## ipk1 Inositol-pentakisphosphate 2-kinase, Schizosaccharomyces pombe

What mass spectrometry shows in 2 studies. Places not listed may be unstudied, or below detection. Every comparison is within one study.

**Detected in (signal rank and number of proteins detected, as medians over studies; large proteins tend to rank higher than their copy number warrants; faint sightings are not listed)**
- cultured cells [rank 1600 of 3600 (1 study)]

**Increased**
- Schizosaccharomyces pombe whole-cell lysates; phosphate-free medium for 4 h vs before starvation: 1.4x
- Schizosaccharomyces pombe whole-cell lysates; phosphate-free medium for 8 h vs before starvation: 1.7x
- Schizosaccharomyces pombe whole-cell lysates; phosphate-free medium for 12 h vs before starvation: 1.8x
- Schizosaccharomyces pombe whole-cell lysates; phosphate-free medium for 24 h vs before starvation: 1.9x